## Mus musculus Tbkbp1 (TANK-binding kinase 1-binding protein 1) [A2A9T0]

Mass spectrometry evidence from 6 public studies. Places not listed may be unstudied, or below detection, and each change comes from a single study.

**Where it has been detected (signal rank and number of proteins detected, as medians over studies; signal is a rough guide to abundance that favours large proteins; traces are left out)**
* striatum  #5800 of 8800 (1 study)

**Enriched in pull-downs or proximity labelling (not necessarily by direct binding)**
* TBK1 pull-down vs GFP alone [affinity pull-downs from cultured mouse cells]: quantified only in TBK1 bait (n=8)
* PSD95 intrabody-TurboID vs control TurboID, wild-type mice, 1 month [biotinylated proteins captured from hippocampal CA1 pyramidal neurons of mice]: 2.6x (n=4)
* PSD95-TurboID in stratum oriens vs control TurboID [biotinylated proteins captured from hippocampal CA1 of mice]: 2.6x (n=4)
* PSD95-TurboID in stratum radiatum vs control TurboID [biotinylated proteins captured from hippocampal CA1 of mice]: 3x (n=4)
* PSD95 intrabody-TurboID vs control TurboID [biotinylated proteins captured from hippocampal CA1 pyramidal neurons of mice]: 2.3x (n=4)
* Homer1 intrabody-TurboID vs control TurboID [biotinylated proteins captured from hippocampal CA1 pyramidal neurons of mice]: 31x (n=4)

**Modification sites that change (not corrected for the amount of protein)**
* S120 phosphorylation (A2A9T0): day 3 vs day 1 after plating, wild-type Erk1 [mouse NIH3T3 cell clones stably expressing human Erk1]: 3.4x lower (n=3)
* S120 phosphorylation (A2A9T0): day 3 vs day 1 after plating, Erk1 R84S [mouse NIH3T3 cell clones stably expressing human Erk1]: 2.4x lower (n=3)
* S336 phosphorylation (A2A9T0): pilocarpine-induced status epilepticus vs mock treatment, both 4 h after, diazepam given to both [hippocampus of adult male C57BL/6N mice]: 1.5x lower (n=4)
* S385 phosphorylation (A2A9T0): JAK2 V617F vs wild-type JAK2, both untreated [mouse Ba/F3 pro-B cells expressing JAK2]: 3x higher (n=4)
* S388 phosphorylation (A2A9T0): ruxolitinib and EPO vs EPO alone, wild-type JAK2 [mouse Ba/F3 pro-B cells expressing JAK2]: 6.1x lower (n=4)
* S393 phosphorylation (A2A9T0): EPO vs untreated, wild-type JAK2 [mouse Ba/F3 pro-B cells expressing JAK2]: 4.9x higher (n=4)
* S393 phosphorylation (A2A9T0): ruxolitinib and EPO vs EPO alone, wild-type JAK2 [mouse Ba/F3 pro-B cells expressing JAK2]: 4.1x lower (n=4)